== Sus scrofa Nuclear factor 1 C-type (NFIC) [ENSSSCP00000035783.3] ==

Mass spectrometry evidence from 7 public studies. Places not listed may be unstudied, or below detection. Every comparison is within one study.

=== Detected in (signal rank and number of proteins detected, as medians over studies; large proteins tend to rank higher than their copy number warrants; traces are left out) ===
• longissimus dorsi muscle — #1200 of 5100 (1 study)
• pancreas — #1600 of 6900 (1 study)
• artery — #1400 of 2100 (1 study)
• lung lower lobe — #2000 of 3200 (1 study)
• lung upper lobe — #2000 of 2900 (1 study)
• kidney — #2300 of 3300 (1 study)
• liver — #3500 of 5600 (1 study)
• pancreatic ductal organoids — #4900 of 8300 (1 study)

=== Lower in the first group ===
• 6 months vs 0 months old, large-body Lijiang pigs, in longissimus dorsi muscle of large-body Lijiang pigs: 3.1x (n=3)
• 6 months vs 0 months old, small-body Lijiang pigs, in longissimus dorsi muscle of small-body Lijiang pigs: 2.4x (n=3)